**Exportin-T (PSD) in Arabidopsis thaliana**

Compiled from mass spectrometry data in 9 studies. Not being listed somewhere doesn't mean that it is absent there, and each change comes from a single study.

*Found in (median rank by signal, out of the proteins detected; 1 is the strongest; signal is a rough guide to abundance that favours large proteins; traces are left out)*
- whole plant | no. 3100 of 7700 (2 studies, 2900 to 3400)
- root | no. 3600 of 7600 (3 studies, 3000 to 4100)
- seedling | no. 3500 of 5500 (2 studies, 3300 to 3600)
- seed | no. 4200 of 7800 (1 study)

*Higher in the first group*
- imbibed (48 h) vs freshly harvested seeds, polysomal fraction, in seeds of Arabidopsis thaliana accession Col-0: 2.9x (n=3)
- imbibed (48 h) vs after-ripened seeds, monosomal fraction, in seeds of Arabidopsis thaliana accession Cvi-0: 5.5x (n=3)
- carbon starvation vs control with carbon, in atg5 knockout, in Arabidopsis thaliana plants: 1.6x (n=4)